**Arabidopsis thaliana Lactoylglutathione lyase (At1g08110)**

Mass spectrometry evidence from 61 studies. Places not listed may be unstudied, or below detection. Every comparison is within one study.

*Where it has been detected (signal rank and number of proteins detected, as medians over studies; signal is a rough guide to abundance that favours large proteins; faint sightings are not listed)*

* embryo: #290 of 1900 (1 study)
* leaf epidermis: #500 of 3700 (1 study)
* leaf trichomes: #260 of 940 (1 study)
* leaf epidermis (Arabidopsis thaliana with Fusarium graminearum): #750 of 3600 (1 study)
* seed: #900 of 4400 (2 studies, 560 to 1200)
* root: #1100 of 5700 (6 studies, 470 to 1600)
* shoot: #1000 of 4400 (5 studies, 400 to 1400)
* dry seed: #820 of 2800 (1 study)
* leaf: #800 of 2500 (15 studies, middle half 710 to 1100)
* mature pollen: #1100 of 3700 (1 study)
* seedling: #1200 of 4100 (18 studies, middle half 930 to 1400)
* rosette: #1200 of 3100 (4 studies, 520 to 1600)
* whole plant: #1600 of 4500 (4 studies, 1000 to 3200)
* cell suspension culture: #1800 of 4800 (1 study)
* cultured cells: #1900 of 3500 (3 studies, 1100 to 1900)
* seedling (Arabidopsis thaliana with Actinacidiphila bryophytorum): #1600 of 2400 (1 study)
* seedling (Arabidopsis thaliana with Actinacidiphila cocklensis): #1600 of 2400 (1 study)

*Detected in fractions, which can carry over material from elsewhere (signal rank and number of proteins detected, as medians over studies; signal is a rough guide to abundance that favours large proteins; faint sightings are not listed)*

* leaf apoplast, apoplastic fluid: #280 of 1800 (1 study)
* leaf apoplast, apoplastic fluid (Arabidopsis thaliana with Albugo laibachii): #290 of 2000 (1 study)
* leaf, apoplastic fluid: #390 of 1300 (1 study)
* seed, monosomes: #940 of 6300 (1 study)
* leaf apoplast, apoplastic fluid (Arabidopsis thaliana with Albugo candida): #540 of 2000 (1 study)
* hypocotyl, cytosol: #680 of 2900 (1 study)
* cell suspension culture, soluble fraction: #1800 of 6000 (1 study)

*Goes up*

* imbibed (48 h) vs after-ripened seeds, monosomal fraction — seeds of Arabidopsis thaliana accession Cvi-0 — 3.9× (n=3)
* Cvi-0 vs Col-0, imbibed seeds, monosomal fraction — seeds of Arabidopsis thaliana accession Cvi-0 vs seeds of Arabidopsis thaliana accession Col-0 — 4× (n=3)
* 72 h white light vs 0 h (etiolated) — whole seedlings of Arabidopsis thaliana Col-0 grown 3 days in the dark — 1.5× (n=3)
* 100 mM NaCl vs no added NaCl — culture medium of Arabidopsis thaliana seedlings co-cultivated with Trichoderma harzianum CBS 226.95 in liquid PNM medium — quantified only in co-culture 100 mM (n=3)
* carbon starvation vs control with carbon, in atg5 knockout — Arabidopsis thaliana plants — 1.7× (n=4)
* carbon starvation vs control with carbon, in atg7 knockout — Arabidopsis thaliana plants — 1.7× (n=4)
* carbon starvation vs control with carbon, in atg8 nine-gene mutant — Arabidopsis thaliana plants — 1.6× (n=4)